Actin related protein 1A (ACTR1A) in Macaca mulatta

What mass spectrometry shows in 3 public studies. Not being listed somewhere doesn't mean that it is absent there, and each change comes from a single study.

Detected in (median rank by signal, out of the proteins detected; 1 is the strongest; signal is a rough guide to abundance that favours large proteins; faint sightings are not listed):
* frontal pole: rank 440 of 6000 (1 study)
* dorsolateral prefrontal cortex: rank 200 of 1100 (1 study)
* superior temporal gyrus: rank 490 of 6000 (1 study)
* hippocampus: rank 550 of 5800 (1 study)
* hypothalamus: rank 570 of 6100 (1 study)
* pituitary gland: rank 690 of 7200 (1 study)
* supramarginal gyrus: rank 660 of 6200 (1 study)
* aortic arch: rank 600 of 4800 (1 study)
* adrenal gland: rank 760 of 7100 (1 study)
* entorhinal cortex: rank 350 of 1300 (1 study)
* primary visual cortex: rank 350 of 1200 (1 study)
* carotid artery: rank 700 of 4500 (1 study)
* facial skin: rank 660 of 3400 (1 study)
* spleen: rank 920 of 6400 (1 study)
* lung: rank 910 of 6200 (1 study)
* cecum: rank 940 of 6500 (1 study)
* ovary: rank 780 of 4400 (1 study)
* stomach: rank 1000 of 6600 (1 study)
* ileocecum: rank 900 of 5300 (1 study)
* femoral vein: rank 740 of 3300 (1 study)
* pancreas: rank 940 of 5300 (1 study)
* kidney: rank 1100 of 5900 (1 study)
* femoral artery: rank 880 of 3500 (1 study)
* duodenum: rank 1200 of 5900 (1 study)
* thymus: rank 1300 of 6800 (1 study)
* seminal plasma: rank 640 of 1600 (1 study)
* heart: rank 970 of 3300 (1 study)
* thyroid gland: rank 1300 of 5000 (1 study)
* skin of back: rank 1400 of 5300 (1 study)
* fallopian tube: rank 1600 of 6400 (1 study)
* liver: rank 1700 of 4900 (1 study)
* uterus: rank 1800 of 4800 (1 study)
* skeletal muscle: rank 1300 of 2000 (1 study)